**SLC25A28 Mitoferrin-2, Homo sapiens [Q96A46]**

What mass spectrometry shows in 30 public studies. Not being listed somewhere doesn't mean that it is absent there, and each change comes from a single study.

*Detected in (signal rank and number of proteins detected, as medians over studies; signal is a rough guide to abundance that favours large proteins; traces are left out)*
  CD4+ T cells | rank 3900 of 7700 (1 study)
  HEK293 cells | rank 4600 of 8200 (2 studies, 4000 to 5200)
  HEK293T cells | rank 4500 of 7800 (1 study)
  HAP1 cells | rank 5500 of 9000 (2 studies, 4600 to 6300)
  HCT116 cells | rank 5800 of 9000 (2 studies, 4500 to 7100)
  SK-MEL-28 cells | rank 7100 of 11000 (1 study)

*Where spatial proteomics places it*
  mitochondrion | NCI-H1975 cells, NCI-H2009 cells, HEK293 cells
  mitochondrial membrane | MCF7 cells, U251 cells

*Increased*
  riboflavin-deficient vs 1 µM riboflavin medium, 144 h, in human A375 melanoma cells: 2x (n=5)
  IFN-beta deltaS13 10x vs mock, in human A549 lung epithelial cells carrying an ISG15-promoter Renilla reporter (AIR cells): 2x (n=3)
  3D culture vs 2D adherent culture, control shGFP cells, in human A673 Ewing sarcoma cells: 1.4x (n=3)
  TNFa-mix vs untreated, in human Caco-2 cells: 3.4x (n=6)
  1000 U interferon-beta vs vehicle at time point 7, in primary human CD4 T cells: 1.9x (n=4)
  WEHI-092 (10 µM, 6 h) vs DMSO, in human DLD-1 colorectal cancer cells: 2.5x (n=5)
  WEHI-092 (6 h) vs DMSO, in human DLD-1 colorectal adenocarcinoma cells: 2.5x (n=5)
  YME1L siRNA vs control siRNA, in wild type, in mitochondria isolated from human HEK293 cells: 2.6x (n=3)
  YME1L siRNA vs control siRNA, in Tim8b knockout, in mitochondria isolated from human HEK293 cells: 2x (n=3)
  hypoxia (1% O2, 1 week) vs normoxia (21% O2), in human HEK293 wild-type cells: 2.1x (n=3)
  day 7 of differentiation vs day 0 iPSCs, in human Ff-I01 iPSCs differentiated into hepatocyte-like cells in 2D culture: 3.7x (n=3)
  day 9 of differentiation vs day 0 iPSCs, in human Ff-I01 iPSCs differentiated into hepatocyte-like cells in 2D culture: 2.7x (n=3)
  day 11 of differentiation vs day 0 iPSCs, in human Ff-I01 iPSCs differentiated into hepatocyte-like cells in 2D culture: 3.1x (n=3)
  day 13 of differentiation vs day 0 iPSCs, in human Ff-I01 iPSCs differentiated into hepatocyte-like cells in 2D culture: 4.1x (n=3); this study has 2 more such comparisons
  erdafitinib-resistant vs parental, in human JMSU1 bladder cancer cells: 1.9x (n=3)
  IFN-γ (24 h) vs no IFN-γ, both with PTP4A1 siRNA, in human NCI-H1944 lung adenocarcinoma cells: 1.3x (n=3)
  rosiglitazone vs DMSO (8 days), in in vitro differentiated human SGBS adipocytes: 1.5x (n=3)
  10 µM TBBPA vs DMSO (8 days), in in vitro differentiated human SGBS adipocytes: 2.4x (n=4)
  10 µM TBBPS vs DMSO (8 days), in in vitro differentiated human SGBS adipocytes: 1.6x (n=4)
  10 µM TCBPA vs DMSO (8 days), in in vitro differentiated human SGBS adipocytes: 1.7x (n=4)
  10 µM TCBPS vs DMSO (8 days), in in vitro differentiated human SGBS adipocytes: 1.5x (n=4)
  40 nM bis-HTE-dd-cGAMP for 18 h vs untreated, in human THP-1 monocytic cells: 1.8x (n=4)

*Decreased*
  22Rv1 prostate cancer cells vs benign RWPE-1 cells, both in MEM, in human 22Rv1 prostate cancer cells vs human RWPE-1 benign prostate epithelial cells: 4x (n=3)
  covalent PIN1 inhibitor CL41 vs DMSO, in cultured human cells: 1.4x (n=2)
  doxycycline-induced SPG7 E409Q vs uninduced (DMSO), in human HEK cells with inducible His-tagged SPG7: 1.6x (n=5)
  10 mM FAC with copper vs untreated, in human Huh7 hepatoma cells: 1.6x (n=4)
  10 mM FAC with copper vs 10 mM FAC alone, in human Huh7 hepatoma cells: 1.5x (n=4)
  DMAG-17 (3 days) vs untreated, in proliferative early-passage human IMR90 lung fibroblasts: quantified only in untreated (n=3)
  LNCaP prostate cancer cells vs benign RWPE-1 cells, both in MEM, in human LNCaP prostate cancer cells vs human RWPE-1 benign prostate epithelial cells: 2.4x (n=3)
  PC3 prostate cancer cells vs benign RWPE-1 cells, both in MEM, in human PC3 prostate cancer cells vs human RWPE-1 benign prostate epithelial cells: 3.2x (n=3)
  KSFM vs MEM culture medium in RWPE-1 cells, in human RWPE-1 benign prostate epithelial cells: 1.9x (n=3)

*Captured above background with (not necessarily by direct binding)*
  E273T envelope pull-down vs control pull-down, in anti-FLAG pull-downs from human HaCaT keratinocytes expressing FLAG-tagged dengue virus envelope protein: quantified only in HaCaT E273T (n=3)
  AFG3L2-His pull-down vs cells without His-tagged bait, in anti-His pull-downs from human HEK293T Flp-In T-REx cells after DSP cross-linking and digitonin lysis: 4.5x (n=4)
  AFG3L2 E408Q-His pull-down vs cells without His-tagged bait, in anti-His pull-downs from human HEK293T Flp-In T-REx cells after DSP cross-linking and digitonin lysis: 2.8x (n=4)